**ATP synthase peripheral stalk subunit F6, mitochondrial (si:ch211-140m22.7), Danio rerio**

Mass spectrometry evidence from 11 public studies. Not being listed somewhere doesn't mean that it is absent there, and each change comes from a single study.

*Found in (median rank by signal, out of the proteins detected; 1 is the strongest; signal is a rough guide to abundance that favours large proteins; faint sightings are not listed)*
• larval trunk — #94 of 5700 (1 study)
• eye — #470 of 2700 (1 study)
• embryo — #920 of 3800 (3 studies, 490 to 4600)
• sperm — #1300 of 4700 (1 study)
• heart — #710 of 1200 (1 study)
• larva — #1300 of 3700 (2 studies, 420 to 2100)
• endothelial cells — #1000 of 2000 (1 study)
• PAC2 cells — #3000 of 6400 (1 study)

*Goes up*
• day 14 (stationary phase) vs day 8 (exponential phase), in zebrafish PAC2 embryonic cell line cultured cells: 1.6-fold (n=4)
• day 28 (late stationary phase) vs day 4 (early exponential phase), in zebrafish PAC2 embryonic cell line cultured cells: 3.2-fold (n=3)
• day 18 (early stationary phase) vs day 7 (mid-exponential phase), in zebrafish PAC2 embryonic cell line cultured cells: 2.5-fold (n=3)